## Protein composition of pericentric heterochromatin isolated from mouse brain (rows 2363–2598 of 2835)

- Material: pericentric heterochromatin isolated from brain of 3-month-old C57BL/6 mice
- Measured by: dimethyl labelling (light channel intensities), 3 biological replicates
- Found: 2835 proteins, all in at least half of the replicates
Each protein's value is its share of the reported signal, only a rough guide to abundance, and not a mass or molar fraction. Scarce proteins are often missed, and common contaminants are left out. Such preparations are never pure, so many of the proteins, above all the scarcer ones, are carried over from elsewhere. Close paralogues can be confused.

2363. Ube2q1 (Ubiquitin-conjugating enzyme E2 Q1) — 3.4 ppm, known location: nucleus and cell projection
2364. Edc3 (Enhancer of mRNA-decapping protein 3) — 3.4 ppm, known location: cytoplasm and p-body
2365. Grk6 (G protein-coupled receptor kinase 6) — 3.4 ppm, known location: membrane
2366. Plpbp (Pyridoxal phosphate homeostasis protein) — 3.4 ppm, found in 2 of 3
2367. Abi2 (Abl interactor 2) — 3.3 ppm, found in 2 of 3, known location: cell projection and lamellipodium
2368. Fam168b (Myelin-associated neurite-outgrowth inhibitor) — 3.3 ppm, known location: cytoplasm and perinuclear region
2369. Aktip (AKT-interacting protein) — 3.3 ppm, found in 2 of 3, known location: cytoplasm and cell membrane
2370. Prkar2a (cAMP-dependent protein kinase type II-alpha regulatory subunit) — 3.3 ppm, known location: cytoplasm and cell membrane
2371. Psmb1 (Proteasome subunit beta type-1) — 3.3 ppm, found in 2 of 3, known location: cytoplasm and nucleus
2372. Aak1 (AP2-associated protein kinase 1) — 3.3 ppm, found in 2 of 3, known location: cell membrane and membrane
2373. Nrde2 (Nuclear exosome regulator NRDE2) — 3.3 ppm, found in 2 of 3, known location: nucleus and nucleolus
2374. Akap9 (A-kinase anchor protein 9) — 3.3 ppm, found in 2 of 3, known location: Golgi and cytoplasm
2375. Arpc3 (Actin-related protein 2/3 complex subunit 3) — 3.3 ppm, known location: cytoplasm and cytoskeleton
2376. Rcl1 (RNA 3'-terminal phosphate cyclase-like protein) — 3.3 ppm, found in 2 of 3, known location: nucleus and nucleolus
2377. Nsmce1 (Non-structural maintenance of chromosomes element 1 homolog) — 3.3 ppm, found in 2 of 3, known location: nucleus and chromosome
2378. Gorasp2 (Golgi reassembly-stacking protein 2) — 3.3 ppm, known location: Golgi and endoplasmic reticulum
2379. Heatr1 (HEAT repeat-containing protein 1) — 3.3 ppm
2380. Mcfd2 (Multiple coagulation factor deficiency protein 2 homolog) — 3.2 ppm, found in 2 of 3, known location: endoplasmic reticulum and Golgi
2381. Acbd6 (Acyl-CoA-binding domain-containing protein 6) — 3.2 ppm, found in 2 of 3, known location: cytoplasm and nucleus
2382. Pgam1 (Phosphoglycerate mutase 1) — 3.2 ppm, found in 2 of 3
2383. Dgcr6 (Protein DGCR6) — 3.2 ppm
2384. Gigyf1 (GRB10-interacting GYF protein 1) — 3.2 ppm
2385. Iqsec3 (IQ motif and SEC7 domain-containing protein 3) — 3.2 ppm, known location: cytoplasm and postsynaptic density
2386. Kcnq2 (Potassium voltage-gated channel subfamily KQT member 2) — 3.2 ppm, known location: cell membrane
2387. Kif3c (Kinesin-like protein KIF3C) — 3.2 ppm, found in 2 of 3, known location: cytoplasm and cytoskeleton
2388. Tmem131 (Transmembrane protein 131) — 3.2 ppm, found in 2 of 3, known location: membrane
2389. Exoc3 (Exocyst complex component 3) — 3.2 ppm, found in 2 of 3, known location: cytoplasm and perinuclear region
2390. Dock7 (Dedicator of cytokinesis protein 7) — 3.2 ppm, found in 2 of 3, known location: cell projection and axon
2391. Manf (Mesencephalic astrocyte-derived neurotrophic factor) — 3.2 ppm, known location: secreted and endoplasmic reticulum
2392. Araf (Serine/threonine-protein kinase A-Raf) — 3.2 ppm, found in 2 of 3
2393. Akap6 (A-kinase anchor protein 6) — 3.2 ppm, found in 2 of 3
2394. Rrp1 (Ribosomal RNA processing protein 1 homolog A) — 3.2 ppm, found in 2 of 3, known location: nucleus and nucleolus
2395. Neurod6 (Neurogenic differentiation factor 6) — 3.2 ppm, found in 2 of 3, known location: nucleus
2396. Zfhx4 (Zinc finger homeobox protein 4) — 3.2 ppm, found in 2 of 3, known location: nucleus
2397. Nr4a1 (Nuclear receptor subfamily 4 group A member 1) — 3.1 ppm, known location: nucleus and cytoplasm
2398. Tuba8 (Tubulin alpha-8 chain) — 3.1 ppm, found in 2 of 3, known location: cytoplasm and cytoskeleton
2399. Q3TQI7 (Splicing factor C9orf78 homolog) — 3.1 ppm, found in 2 of 3, known location: nucleus and chromosome
2400. Mms19 (MMS19 nucleotide excision repair protein homolog) — 3.1 ppm, found in 2 of 3, known location: nucleus and cytoplasm
2401. Sh3gl2 (Endophilin-A1) — 3.1 ppm, known location: cytoplasm and membrane
2402. Snip1 (Smad nuclear-interacting protein 1) — 3.1 ppm, found in 2 of 3, known location: nucleus
2403. Frg1 (Protein FRG1) — 3.1 ppm, known location: nucleus and cajal body
2404. Pwp1 (Periodic tryptophan protein 1 homolog) — 3.1 ppm, known location: nucleus and nucleolus
2405. Rchy1 (RING finger and CHY zinc finger domain-containing protein 1) — 3.1 ppm, found in 2 of 3, known location: nucleus and cytoplasm
2406. Faah (Fatty-acid amide hydrolase 1) — 3.1 ppm, known location: endoplasmic reticulum and Golgi
2407. Tox2 (TOX high mobility group box family member 2) — 3.1 ppm
2408. Serpine2 (Glia-derived nexin) — 3.1 ppm, known location: secreted and extracellular space
2409. Ablim1 (Actin-binding LIM protein 1) — 3.1 ppm, found in 2 of 3, known location: cytoplasm and cytoskeleton
2410. Scaper (S phase cyclin A-associated protein in the ER) — 3.1 ppm
2411. Atxn10 (Ataxin-10) — 3.1 ppm, found in 2 of 3, known location: cytoplasm and perinuclear region
2412. Znf593 (Zinc finger protein 593) — 3.1 ppm, found in 2 of 3, known location: nucleus and nucleolus
2413. Faf1 (FAS-associated factor 1) — 3 ppm, found in 2 of 3, known location: nucleus
2414. Lsm3 (U6 snRNA-associated Sm-like protein LSm3) — 3 ppm, found in 2 of 3, known location: nucleus
2415. Septin7 (Septin-7) — 3 ppm, known location: cytoplasm and chromosome
2416. Rims4 (Regulating synaptic membrane exocytosis protein 4) — 3 ppm, found in 2 of 3, known location: synapse
2417. Mkln1 (Muskelin) — 3 ppm, found in 2 of 3, known location: cytoplasm and cytosol
2418. Nr2c1 (Nuclear receptor subfamily 2 group C member 1) — 3 ppm, known location: nucleus and pml body
2419. Sobp (Sine oculis-binding protein homolog) — 3 ppm
2420. Znf219 (Zinc finger protein 219) — 3 ppm, found in 2 of 3, known location: nucleus
2421. Rsbn1l (Round spermatid basic protein 1-like) — 3 ppm, found in 2 of 3
2422. Pno1 (RNA-binding protein PNO1) — 3 ppm, known location: nucleus and nucleolus
2423. Ubr3 (E3 ubiquitin-protein ligase UBR3) — 3 ppm, found in 2 of 3, known location: membrane
2424. Nfasc (Neurofascin) — 3 ppm, found in 2 of 3, known location: cell membrane
2425. Mideas (Mitotic deacetylase associated SANT domain protein) — 3 ppm, found in 2 of 3
2426. Taf3 (Transcription initiation factor TFIID subunit 3) — 2.9 ppm, known location: nucleus
2427. Pcyox1l (Prenylcysteine oxidase 1-like) — 2.9 ppm, known location: secreted
2428. Parp2 (Poly [ADP-ribose] polymerase 2) — 2.9 ppm, found in 2 of 3, known location: nucleus and chromosome
2429. Exosc9 (Exosome complex component RRP45) — 2.9 ppm, found in 2 of 3, known location: cytoplasm and nucleus
2430. Fbxo38 (F-box only protein 38) — 2.9 ppm, found in 2 of 3, known location: cytoplasm and cytosol
2431. Dnajc24 (DnaJ homolog subfamily C member 24) — 2.9 ppm, found in 2 of 3, known location: cytoplasm and cytoskeleton
2432. Nacad (NAC-alpha domain-containing protein 1) — 2.9 ppm, found in 2 of 3, known location: cytoplasm and nucleus
2433. Lsm10 (U7 snRNA-associated Sm-like protein LSm10) — 2.9 ppm, found in 2 of 3, known location: nucleus
2434. Kmt2b (Histone-lysine N-methyltransferase 2B) — 2.9 ppm, known location: nucleus
2435. Cpne4 (Copine-4) — 2.9 ppm, found in 2 of 3
2436. Pax6 (Paired box protein Pax-6) — 2.9 ppm, found in 2 of 3, known location: nucleus and cytoplasm
2437. Ppp6r3 (Serine/threonine-protein phosphatase 6 regulatory subunit 3) — 2.9 ppm, known location: cytoplasm and nucleus
2438. Emg1 (Ribosomal RNA small subunit methyltransferase NEP1) — 2.9 ppm, found in 2 of 3, known location: nucleus and nucleolus
2439. Tanc2 (Protein TANC2) — 2.9 ppm, found in 2 of 3, known location: cell projection and dendritic spine
2440. Fv1 (Friend virus susceptibility protein 1) — 2.9 ppm, found in 2 of 3
2441. Ubac2 (Ubiquitin-associated domain-containing protein 2) — 2.9 ppm, known location: endoplasmic reticulum
2442. Adam22 (Disintegrin and metalloproteinase domain-containing protein 22) — 2.9 ppm, known location: cell membrane and cell projection
2443. Bcas3 (BCAS3 microtubule associated cell migration factor) — 2.9 ppm, found in 2 of 3, known location: nucleus and cytoplasm
2444. Stim2 (Stromal interaction molecule 2) — 2.9 ppm, found in 2 of 3, known location: endoplasmic reticulum
2445. Pms1 (PMS1 homolog 1, mismatch repair system component) — 2.9 ppm
2446. Rbl2 (Retinoblastoma-like protein 2) — 2.9 ppm, known location: nucleus
2447. Tnrc6b (Trinucleotide repeat-containing gene 6B protein) — 2.9 ppm, found in 2 of 3, known location: cytoplasm and p-body
2448. Mtnd4 (NADH-ubiquinone oxidoreductase chain 4) — 2.9 ppm, known location: mitochondrion
2449. Psmd14 (26S proteasome non-ATPase regulatory subunit 14) — 2.8 ppm, found in 2 of 3
2450. Bcorl1 (BCL-6 corepressor-like protein 1) — 2.8 ppm, found in 2 of 3, known location: nucleus
2451. Zhx3 (Zinc fingers and homeoboxes protein 3) — 2.8 ppm, found in 2 of 3, known location: nucleus
2452. Rpp38 (Ribonuclease P protein subunit p38) — 2.8 ppm, found in 2 of 3, known location: nucleus and nucleolus
2453. Zswim3 (Zinc finger SWIM domain-containing protein 3) — 2.8 ppm, found in 2 of 3
2454. Znf346 (Zinc finger protein 346) — 2.8 ppm, found in 2 of 3, known location: nucleus and nucleolus
2455. Pabpc4 (Polyadenylate-binding protein) — 2.8 ppm, found in 2 of 3
2456. Kifc1 (Kinesin-like protein KIFC1) — 2.8 ppm, found in 2 of 3, known location: nucleus and cytoplasm
2457. Wdr70 (WD repeat-containing protein 70) — 2.8 ppm, found in 2 of 3
2458. Ddx31 (ATP-dependent DNA helicase DDX31) — 2.8 ppm, found in 2 of 3, known location: nucleus and nucleolus
2459. Npat (Protein NPAT) — 2.8 ppm, found in 2 of 3, known location: nucleus
2460. Dnajc17 (DnaJ homolog subfamily C member 17) — 2.8 ppm, found in 2 of 3, known location: cytoplasm and nucleus
2461. Ier3ip1 (Immediate early response 3-interacting protein 1) — 2.8 ppm, found in 2 of 3, known location: endoplasmic reticulum
2462. Eif2a (Eukaryotic translation initiation factor 2A) — 2.8 ppm
2463. Myt1 (Myelin transcription factor 1) — 2.8 ppm, found in 2 of 3, known location: nucleus
2464. Cog5 (Conserved oligomeric Golgi complex subunit 5) — 2.8 ppm, found in 2 of 3, known location: cytoplasm and cytosol
2465. Gcdh (Glutaryl-CoA dehydrogenase, mitochondrial) — 2.8 ppm, known location: mitochondrion
2466. Cdkl5 (Cyclin-dependent kinase-like 5) — 2.8 ppm, found in 2 of 3, known location: nucleus and cytoplasm
2467. Zswim9 (Zinc finger SWIM-type containing 9) — 2.7 ppm, found in 2 of 3
2468. Ift27 (Intraflagellar transport protein 27 homolog) — 2.7 ppm, found in 2 of 3, known location: cell projection and cilium
2469. Steep1 (STING ER exit protein) — 2.7 ppm, found in 2 of 3, known location: cytoplasm and endoplasmic reticulum
2470. Gdap1l1 (Ganglioside-induced differentiation-associated protein 1-like 1) — 2.7 ppm, found in 2 of 3
2471. Eif3m (Eukaryotic translation initiation factor 3 subunit M) — 2.7 ppm, known location: cytoplasm
2472. Nexmif (Neurite extension and migration factor) — 2.7 ppm, found in 2 of 3, known location: nucleus and cytoplasm
2473. Arhgef9 (Rho guanine nucleotide exchange factor 9) — 2.7 ppm, found in 2 of 3, known location: cytoplasm and postsynaptic density
2474. Clasp1 (CLIP-associating protein 1) — 2.7 ppm, found in 2 of 3
2475. Ctbp2 (C-terminal-binding protein 2) — 2.7 ppm, found in 2 of 3, known location: nucleus and synapse
2476. Pitpnm3 (Membrane-associated phosphatidylinositol transfer protein 3) — 2.7 ppm, found in 2 of 3, known location: endomembrane system
2477. Dnajc2 (DnaJ homolog subfamily C member 2) — 2.7 ppm, found in 2 of 3, known location: nucleus and cytoplasm
2478. Camk1d (Calcium/calmodulin-dependent protein kinase type 1D) — 2.7 ppm, found in 2 of 3, known location: cytoplasm and nucleus
2479. Lrpprc (Leucine-rich PPR motif-containing protein, mitochondrial) — 2.7 ppm, found in 2 of 3, known location: mitochondrion and nucleus
2480. Eif3k (Eukaryotic translation initiation factor 3 subunit K) — 2.7 ppm, found in 2 of 3, known location: nucleus and cytoplasm
2481. Mink1 (Misshapen-like kinase 1) — 2.7 ppm, found in 2 of 3, known location: cytoplasm and postsynaptic density
2482. Gamt (Guanidinoacetate N-methyltransferase) — 2.7 ppm, found in 2 of 3, known location: cell projection and microvillus
2483. Sybu (Syntabulin) — 2.7 ppm, found in 2 of 3, known location: Golgi
2484. Znf655 (Zinc finger protein 655) — 2.7 ppm, found in 2 of 3, known location: nucleus
2485. Tmx1 (Thioredoxin-related transmembrane protein 1) — 2.6 ppm, found in 2 of 3, known location: endoplasmic reticulum and mitochondrion
2486. Dnajb2 (DnaJ homolog subfamily B member 2) — 2.6 ppm, found in 2 of 3, known location: cytoplasm and nucleus
2487. Stoml2 (Stomatin-like protein 2, mitochondrial) — 2.6 ppm, found in 2 of 3, known location: cell membrane and mitochondrion
2488. Ccdc106 (Coiled-coil domain-containing protein 106) — 2.6 ppm, found in 2 of 3, known location: nucleus
2489. Zfp869 (Zinc finger protein 869) — 2.6 ppm, found in 2 of 3
2490. Sac3d1 (SAC3 domain-containing protein 1) — 2.6 ppm, known location: cytoplasm and cytoskeleton
2491. Znf451 (E3 SUMO-protein ligase ZNF451) — 2.6 ppm, found in 2 of 3, known location: nucleus and pml body
2492. Atp1b2 (Sodium/potassium-transporting ATPase subunit beta-2) — 2.6 ppm, found in 2 of 3, known location: cell membrane
2493. Cap1 (Adenylyl cyclase-associated protein 1) — 2.6 ppm, known location: cell membrane
2494. Snrnp35 (U11/U12 small nuclear ribonucleoprotein 35 kDa protein) — 2.6 ppm, known location: nucleus
2495. Eri3 (ERI1 exoribonuclease 3) — 2.6 ppm, found in 2 of 3
2496. Usp47 (Ubiquitin carboxyl-terminal hydrolase 47) — 2.6 ppm, found in 2 of 3, known location: cytoplasm
2497. St18 (Suppression of tumorigenicity 18 protein) — 2.5 ppm, found in 2 of 3, known location: nucleus
2498. Atat1 (Alpha-tubulin N-acetyltransferase 1) — 2.5 ppm, found in 2 of 3, known location: cytoplasm and membrane
2499. Urb1 (Nucleolar pre-ribosomal-associated protein 1) — 2.5 ppm, found in 2 of 3, known location: nucleus and nucleolus
2500. Topors (E3 ubiquitin-protein ligase Topors) — 2.5 ppm, found in 2 of 3, known location: nucleus and pml body
2501. Nop9 (Nucleolar protein 9) — 2.5 ppm, found in 2 of 3
2502. Rora (Nuclear receptor ROR-alpha) — 2.5 ppm, found in 2 of 3, known location: nucleus
2503. Stx5 (Syntaxin-5) — 2.5 ppm, found in 2 of 3, known location: endoplasmic reticulum and Golgi
2504. Rragb/Rraga (Ras-related GTP-binding protein B) — 2.5 ppm, known location: cytoplasm and lysosome
2505. Nos1ap (Carboxyl-terminal PDZ ligand of neuronal nitric oxide synthase protein) — 2.5 ppm, found in 2 of 3, known location: cell projection and filopodium
2506. Eif4enif1 (Eukaryotic translation initiation factor 4E transporter) — 2.5 ppm, found in 2 of 3, known location: cytoplasm and nucleus
2507. Usp19 (Ubiquitin carboxyl-terminal hydrolase 19) — 2.5 ppm, known location: endoplasmic reticulum
2508. Fbxw11 (F-box/WD repeat-containing protein 11) — 2.5 ppm, found in 2 of 3, known location: cytoplasm and nucleus
2509. Rbm34 (RNA-binding protein 34) — 2.4 ppm, found in 2 of 3, known location: nucleus and nucleolus
2510. Irf2bpl (Probable E3 ubiquitin-protein ligase IRF2BPL) — 2.4 ppm, found in 2 of 3, known location: nucleus
2511. Polr1d (DNA-directed RNA polymerases I and III subunit RPAC2) — 2.4 ppm, found in 2 of 3, known location: nucleus and nucleolus
2512. Derl1 (Derlin-1) — 2.4 ppm, found in 2 of 3, known location: endoplasmic reticulum
2513. Stx18 (Syntaxin-18) — 2.4 ppm, found in 2 of 3, known location: endoplasmic reticulum and Golgi
2514. Vps36 (Vacuolar protein-sorting-associated protein 36) — 2.4 ppm, found in 2 of 3, known location: cytoplasm and endosome
2515. Pigg (Phosphatidylinositol glycan anchor biosynthesis, class G) — 2.4 ppm, found in 2 of 3
2516. Pes1 (Pescadillo homolog) — 2.4 ppm, known location: nucleus and nucleolus
2517. Cep170b (Centrosomal protein of 170 kDa protein B) — 2.4 ppm, known location: cytoplasm and cytoskeleton
2518. Ddx27 (Probable ATP-dependent RNA helicase DDX27) — 2.4 ppm, found in 2 of 3, known location: nucleus and nucleolus
2519. Rad23b (UV excision repair protein RAD23 homolog B) — 2.4 ppm, known location: nucleus and cytoplasm
2520. Cetn3 (Centrin-3) — 2.4 ppm, known location: cytoplasm and cytoskeleton
2521. Ncbp2 (Nuclear cap-binding protein subunit 2) — 2.4 ppm, found in 2 of 3, known location: nucleus and cytoplasm
2522. Ski (Ski oncogene) — 2.4 ppm, found in 2 of 3, known location: nucleus
2523. Pcgf6 (Polycomb group RING finger protein 6) — 2.4 ppm, found in 2 of 3, known location: nucleus
2524. Hivep2 (Transcription factor HIVEP2) — 2.4 ppm, known location: nucleus
2525. Pi4ka (Phosphatidylinositol 4-kinase alpha) — 2.4 ppm, known location: cytoplasm and cell membrane
2526. Nipsnap2 (Protein NipSnap homolog 2) — 2.4 ppm, known location: mitochondrion and cytoplasm
2527. Tssc4 (U5 small nuclear ribonucleoprotein TSSC4) — 2.4 ppm, found in 2 of 3, known location: nucleus and cytoplasm
2528. Dgkg (Diacylglycerol kinase gamma) — 2.4 ppm, found in 2 of 3, known location: membrane and cytoplasm
2529. Dock3 (Dedicator of cytokinesis protein 3) — 2.4 ppm, found in 2 of 3, known location: cytoplasm
2530. Zmat3 (Zinc finger matrin-type protein 3) — 2.3 ppm, known location: nucleus and nucleolus
2531. Tnrc18 (Trinucleotide repeat-containing gene 18 protein) — 2.3 ppm, found in 2 of 3
2532. Wdr41 (WD repeat-containing protein 41) — 2.3 ppm, known location: cytoplasm
2533. Capza1 (F-actin-capping protein subunit alpha-1) — 2.3 ppm, found in 2 of 3, known location: cytoplasm and cytoskeleton
2534. Zyg11b (Protein zyg-11 homolog B) — 2.3 ppm, found in 2 of 3
2535. Cacna2d1 (Voltage-dependent calcium channel subunit alpha-2/delta-1) — 2.3 ppm, found in 2 of 3, known location: membrane and cell membrane
2536. Wdr48 (WD repeat-containing protein 48) — 2.3 ppm, found in 2 of 3, known location: nucleus and cytoplasm
2537. Maea (E3 ubiquitin-protein transferase MAEA) — 2.3 ppm, known location: cytoplasm and nucleus
2538. Slc27a1 (Long-chain fatty acid transport protein 1) — 2.3 ppm, found in 2 of 3, known location: cell membrane and mitochondrion
2539. Bend4 (BEN domain-containing protein 4) — 2.3 ppm, found in 2 of 3
2540. Ankhd1 (Ankyrin repeat and KH domain containing 1) — 2.3 ppm
2541. Celf3 (CUGBP Elav-like family member 3) — 2.3 ppm, found in 2 of 3, known location: nucleus and cytoplasm
2542. Nol10 (Nucleolar protein 10) — 2.3 ppm, found in 2 of 3, known location: nucleus and nucleolus
2543. Rad17 (Cell cycle checkpoint protein RAD17) — 2.3 ppm, known location: nucleus and chromosome
2544. Snrnp48 (U11/U12 small nuclear ribonucleoprotein 48 kDa protein) — 2.3 ppm, known location: nucleus
2545. Atxn3 (Ataxin-3) — 2.3 ppm, known location: nucleus and lysosome
2546. Zfp266 (Zinc finger protein 266) — 2.3 ppm, found in 2 of 3
2547. Iqcb1 (IQ calmodulin-binding motif-containing protein 1) — 2.2 ppm, found in 2 of 3, known location: cytoplasm and cytoskeleton
2548. Prxl2b (Prostamide/prostaglandin F synthase) — 2.2 ppm, found in 2 of 3, known location: cytoplasm and cytosol
2549. Micos13 (MICOS complex subunit MIC13) — 2.2 ppm, found in 2 of 3, known location: mitochondrion
2550. Arhgap44 (Rho GTPase-activating protein 44) — 2.2 ppm, known location: cell projection and dendritic spine
2551. Usp13 (Ubiquitin carboxyl-terminal hydrolase 13) — 2.2 ppm, found in 2 of 3, known location: cytoplasm
2552. Them6 (Protein THEM6) — 2.2 ppm, found in 2 of 3, known location: secreted
2553. Emx1 (Homeobox protein EMX1) — 2.2 ppm, found in 2 of 3, known location: nucleus
2554. Jph1 (Junctophilin-1) — 2.2 ppm, found in 2 of 3, known location: cell membrane and endoplasmic reticulum
2555. Atp6v1d (V-type proton ATPase subunit D) — 2.2 ppm, found in 2 of 3, known location: membrane and cytoplasmic vesicle
2556. Rbms3 (RNA-binding motif, single-stranded-interacting protein 3) — 2.2 ppm, found in 2 of 3, known location: cytoplasm
2557. Exoc4 (Exocyst complex component 4) — 2.2 ppm, known location: midbody and midbody ring
2558. Dcaf8 (DDB1- and CUL4-associated factor 8) — 2.2 ppm, found in 2 of 3, known location: nucleus and cytoplasm
2559. Tent2 (Poly(A) RNA polymerase GLD2) — 2.2 ppm, known location: cytoplasm and nucleus
2560. Ppp2r2a (Serine/threonine-protein phosphatase 2A 55 kDa regulatory subunit B alpha isoform) — 2.2 ppm, found in 2 of 3
2561. Pcmtd1 (Protein-L-isoaspartate O-methyltransferase domain-containing protein 1) — 2.1 ppm, known location: cytoplasm and membrane
2562. Gpd1l (Glycerol-3-phosphate dehydrogenase 1-like protein) — 2.1 ppm, found in 2 of 3, known location: cytoplasm
2563. Rps6ka1 (Ribosomal protein S6 kinase alpha-1) — 2.1 ppm, found in 2 of 3, known location: nucleus and cytoplasm
2564. Lgi3 (Leucine-rich repeat LGI family member 3) — 2.1 ppm, known location: secreted and cytoplasmic vesicle
2565. Ahsa1 (Activator of 90 kDa heat shock protein ATPase homolog 1) — 2.1 ppm, found in 2 of 3, known location: cytoplasm and cytosol
2566. Jup (Junction plakoglobin) — 2.1 ppm, found in 2 of 3, known location: cell junction and adherens junction
2567. Kifap3 (Kinesin-associated protein 3) — 2.1 ppm, found in 2 of 3
2568. Sorl1 (Sortilin-related receptor) — 2.1 ppm, known location: Golgi and endosome membrane
2569. Fbxo28 (F-box only protein 28) — 2.1 ppm, found in 2 of 3, known location: chromosome and centromere
2570. Exoc6b (Exocyst complex component 6B) — 2.1 ppm, found in 2 of 3
2571. Gtf2f1 (General transcription factor IIF subunit 1) — 2.1 ppm, found in 2 of 3, known location: nucleus
2572. Commd9 (COMM domain-containing protein 9) — 2 ppm, found in 2 of 3, known location: nucleus and cytoplasmic vesicle
2573. Utp14a (U3 small nucleolar RNA-associated protein 14 homolog A) — 2 ppm, found in 2 of 3, known location: nucleus and nucleolus
2574. Bclaf3 (BCLAF1 and THRAP3 family member 3) — 2 ppm, found in 2 of 3, known location: mitochondrion
2575. Arfgef3 (Brefeldin A-inhibited guanine nucleotide-exchange protein 3) — 2 ppm, found in 2 of 3, known location: cytoplasmic vesicle and secretory vesicle
2576. Isg20l2 (Interferon-stimulated 20 kDa exonuclease-like 2) — 2 ppm, found in 2 of 3, known location: nucleus and nucleolus
2577. Pold3 (DNA polymerase delta subunit 3) — 2 ppm, found in 2 of 3, known location: cytoplasm and nucleus
2578. Dlgap1 (Disks large-associated protein 1) — 2 ppm, found in 2 of 3, known location: cell membrane and postsynaptic density
2579. Ngdn (Neuroguidin) — 2 ppm, known location: nucleus and nucleolus
2580. Senp1 (Sentrin-specific protease 1) — 2 ppm, found in 2 of 3, known location: nucleus and cytoplasm
2581. Ptpn5 (Tyrosine-protein phosphatase non-receptor type 5) — 2 ppm, known location: endoplasmic reticulum and cytoplasm
2582. Larp4 (La-related protein 4) — 2 ppm, found in 2 of 3, known location: cytoplasm and stress granule
2583. Selenoi (Ethanolaminephosphotransferase 1) — 2 ppm, found in 2 of 3, known location: endoplasmic reticulum
2584. Rnf113a2 (Ring finger protein 113A2) — 2 ppm, found in 2 of 3
2585. Psmc4 (26S proteasome regulatory subunit 6B) — 2 ppm, found in 2 of 3, known location: cytoplasm and nucleus
2586. Zfc3h1 (Zinc finger, C3H1-type containing) — 2 ppm
2587. Rmdn3 (Regulator of microtubule dynamics protein 3) — 2 ppm, found in 2 of 3, known location: mitochondrion and cytoplasm
2588. Atxn7l3 (Ataxin-7-like protein 3) — 2 ppm, found in 2 of 3, known location: nucleus
2589. Ebf3 (Transcription factor COE3) — 2 ppm, found in 2 of 3, known location: nucleus
2590. Rcn1 (Reticulocalbin-1) — 2 ppm, found in 2 of 3, known location: endoplasmic reticulum
2591. Jun (Transcription factor Jun) — 2 ppm, found in 2 of 3, known location: nucleus
2592. Ar (Androgen receptor) — 1.9 ppm, known location: nucleus and cytoplasm
2593. Micu1 (Calcium uptake protein 1, mitochondrial) — 1.9 ppm, known location: mitochondrion
2594. Psmb3 (Proteasome subunit beta type-3) — 1.9 ppm, found in 2 of 3, known location: cytoplasm and nucleus
2595. Bend3 (BEN domain-containing protein 3) — 1.9 ppm, known location: nucleus and nucleolus
2596. Calu (Calumenin) — 1.9 ppm, known location: endoplasmic reticulum and Golgi
2597. Rfx5 (DNA-binding protein Rfx5) — 1.9 ppm, found in 2 of 3, known location: nucleus
2598. Rims1 (Regulating synaptic membrane exocytosis protein 1) — 1.9 ppm, found in 2 of 3, known location: cell membrane and synapse